# Rattus norvegicus Isocitrate dehydrogenase [NAD] subunit alpha, mitochondrial (Idh3a)

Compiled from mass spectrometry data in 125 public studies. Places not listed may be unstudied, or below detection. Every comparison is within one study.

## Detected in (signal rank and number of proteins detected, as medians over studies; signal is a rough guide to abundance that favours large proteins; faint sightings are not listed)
• nucleus accumbens  rank 63 of 5900 (2 studies, 56 to 70)
• medial prefrontal cortex  rank 55 of 4500 (1 study)
• frontal cortex  rank 70 of 5800 (2 studies, 60 to 81)
• cerebellar white matter  rank 94 of 4900 (1 study)
• cerebellum molecular layer  rank 100 of 5100 (1 study)
• medial amygdala  rank 96 of 4500 (1 study)
• spinal cord  rank 110 of 5500 (4 studies, 65 to 150)
• visual cortex  rank 68 of 1900 (1 study)
• lateral septum  rank 100 of 3800 (1 study)
• Sertoli cells  rank 110 of 4400 (1 study)
• left ventricle  rank 120 of 5400 (1 study)
• neocortex  rank 99 of 3300 (1 study)
• right atrium  rank 140 of 5700 (1 study)
• cerebral cortex  rank 120 of 3900 (1 study)
• left atrium  rank 150 of 5600 (1 study)
• cultured neuronal cells  rank 160 of 6300 (1 study)
• kidney tubules  rank 150 of 5900 (1 study)
• right ventricle  rank 110 of 3200 (2 studies, 100 to 120)
• cardiomyocytes  rank 130 of 3500 (4 studies, 70 to 220)
• hippocampus  rank 140 of 4000 (11 studies, middle half 100 to 170)
• heart left ventricle  rank 130 of 3000 (6 studies, 100 to 160)
• heart  rank 110 of 2100 (14 studies, middle half 99 to 160)
• glomerulus  rank 200 of 6200 (1 study)
• trigeminal ganglion  rank 180 of 4800 (1 study)
• atrial cardiomyocytes  rank 170 of 4400 (1 study)
• brain  rank 140 of 3000 (8 studies, middle half 120 to 170)
• spinal dorsal horn  rank 110 of 1700 (1 study)
• skeletal muscle  rank 160 of 2600 (2 studies, 140 to 180)
• heart ventricle  rank 150 of 2100 (1 study)
• spermatocytes  rank 220 of 4300 (1 study)
• R28 cells  rank 220 of 4200 (1 study)
• cochlea  rank 160 of 2000 (1 study)
• thymus  rank 220 of 3800 (1 study)
• muscle  rank 140 of 1400 (1 study)
• cortical neurons  rank 220 of 3300 (2 studies, 180 to 270)
• plantaris muscle  rank 140 of 1100 (1 study)
• oligodendrocyte precursor cells  rank 260 of 3400 (1 study)
• kidney  rank 280 of 4000 (6 studies, 140 to 370)
• gastrocnemius muscle  rank 93 of 400 (1 study)
• spermatids  rank 340 of 4200 (1 study)
• submandibular gland  rank 360 of 4700 (1 study)
• tibialis anterior muscle  rank 130 of 640 (1 study)
• neurointermediate lobe of pituitary  rank 480 of 7400 (2 studies, 380 to 590)
• bone marrow mesenchymal stromal cells  rank 490 of 7300 (1 study)
• NR8383 cells  rank 360 of 3700 (2 studies, 290 to 430)
• primitive heart tube  rank 510 of 7100 (1 study)
• retina  rank 140 of 520 (2 studies, 110 to 170)
• colon  rank 270 of 1800 (1 study)
• INS-1E cells  rank 540 of 6300 (2 studies, 470 to 610)
• ependymal cells  rank 250 of 1100 (1 study)
• cardiomyocyte-neuron co-culture  rank 410 of 2500 (1 study)
• RCS cells  rank 510 of 3400 (1 study)
• NR8383 macrophages  rank 340 of 1300 (1 study)
• blood  rank 360 of 1400 (1 study)
• cardiac fibroblasts  rank 510 of 2800 (1 study)
• C6 cells  rank 320 of 1100 (2 studies, 270 to 370)
• astrocytes  rank 500 of 2200 (2 studies, 370 to 620)
• testis  rank 600 of 3000 (4 studies, 490 to 710)
• heart primordium  rank 970 of 7200 (1 study)
• lung  rank 830 of 5100 (3 studies, 620 to 950)
• prostate  rank 750 of 3900 (1 study)
• INS-1 832/13 cells  rank 710 of 3200 (1 study)
• INS-1 cells  rank 930 of 5000 (1 study)
• bronchoalveolar lavage fluid  rank 480 of 1100 (1 study)
• PC12 cells  rank 930 of 3700 (2 studies, 390 to 1500)
• spleen  rank 860 of 2600 (1 study)
• liver  rank 990 of 3300 (12 studies, middle half 820 to 1100)
• primary hepatocytes  rank 850 of 2200 (1 study)
• ovary  rank 990 of 2400 (1 study)
• cerebrospinal fluid  rank 670 of 990 (1 study)

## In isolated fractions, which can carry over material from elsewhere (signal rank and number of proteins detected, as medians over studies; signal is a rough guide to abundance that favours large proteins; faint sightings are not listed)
• frontal cortex, synaptosomes  rank 53 of 6700 (1 study)
• hippocampus, synaptosomes  rank 38 of 2100 (1 study)
• striatum, membranes  rank 100 of 2400 (1 study)
• prefrontal cortex, synaptosomes  rank 110 of 1800 (1 study)
• INS-1E cells, membranes  rank 260 of 9300 (1 study)
• right ventricle, mitochondria  rank 140 of 2500 (1 study)
• prefrontal cortex, cytosol  rank 110 of 1200 (2 studies)
• cardiomyocytes, membranes and myofilaments  rank 140 of 1500 (1 study)
• cultured neurons, membranes  rank 190 of 2300 (1 study)
• hippocampus, synaptoneurosomes  rank 260 of 3800 (1 study)
• PC12 cells, culture medium  rank 200 of 1200 (1 study)
• heart, mitochondria  rank 180 of 790 (1 study)
• kidney, mitochondria  rank 210 of 810 (1 study)
• prefrontal cortex, non-synaptic mitochondria  rank 240 of 960 (1 study)
• outer renal cortex, depleted of abundant proteins  rank 310 of 1500 (1 study)
• prefrontal cortex, synaptosol  rank 240 of 850 (1 study)
• juxtamedullary renal cortex, depleted of abundant proteins  rank 320 of 1500 (1 study)
• INS-1E cells, nucleus  rank 1800 of 9300 (1 study)
• L6 myoblasts, membranes  rank 1800 of 6200 (1 study)

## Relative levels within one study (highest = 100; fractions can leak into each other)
• right ventricle 100, left ventricle 87, right atrium 48, left atrium 43
• heart 100, skeletal muscle 98, brain 65, kidney 30, down to lung 6
• skeletal muscle 100, kidney 80, testis 25, lung 15
• brain 100, kidney 56, testis 25, liver 15
• fractions of INS-1E cells: membranes 100, whole 37, nucleus 12, cytoplasm 1

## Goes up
• angiotumoroid (tumor cells plus microvascular fragments) vs microvascular fragment spheroid, in angiotumoroids of primary rat breast tumor cells co-cultured with adipose-derived microvascular fragments in low-attachment culture vs spheroids of rat adipose-derived microvascular fragments grown in low-attachment culture: 1.5-fold (n=4)
• 3 days of differentiation vs undifferentiated myoblasts, in membrane-enriched fraction of rat L6 myoblast cell line differentiated into myotubes: 1.4-fold (n=3)
• 7-day myotubes vs undifferentiated myoblasts, in membrane-enriched fraction of rat L6 myoblast cell line differentiated into myotubes: 1.9-fold (n=3)

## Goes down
• Tbx18 transduction vs GFP transduction, in neonatal rat ventricular myocytes in culture: 1.4-fold (n=5)
• VAMP7 knockout vs wild type, in secreted proteins in the culture medium of rat PC12 cells: 13-fold (n=3)

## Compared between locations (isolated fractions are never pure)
• brain vs liver, in Rattus norvegicus: 6.7-fold higher (n=3)
• cardiac fibroblasts vs cardiomyocytes, in Rattus norvegicus: 2.7-fold lower (n=3)
• cytoplasm vs total lysate, in Rattus norvegicus INS-1E cells: 56-fold lower (n=3)
• membrane fraction vs total lysate, in Rattus norvegicus INS-1E cells: 2.1-fold higher (n=3)
• nucleus vs total lysate, in Rattus norvegicus INS-1E cells: 3.2-fold lower (n=3)
• kidney vs lung, in Rattus norvegicus: 6-fold higher (n=8, technical repeats)
• kidney vs liver, in Rattus norvegicus: 3.4-fold higher (n=3)
• left atrium vs left ventricle, in heart tissue of rats: 2-fold lower (n=3)
• liver vs brain, in Rattus norvegicus: 9.9-fold lower (n=8, technical repeats)
• lung vs kidney, in Rattus norvegicus: 5.8-fold lower (n=4)
• skeletal muscle vs liver, both fresh frozen, in Rattus norvegicus: 21-fold higher (n=4)
• right atrium vs right ventricle, in heart tissue of rats: 2-fold lower (n=3)
• testis vs liver, both fresh frozen, in Rattus norvegicus: 3.1-fold higher (n=4)
• testis vs kidney, in Rattus norvegicus: 3.1-fold lower (n=4)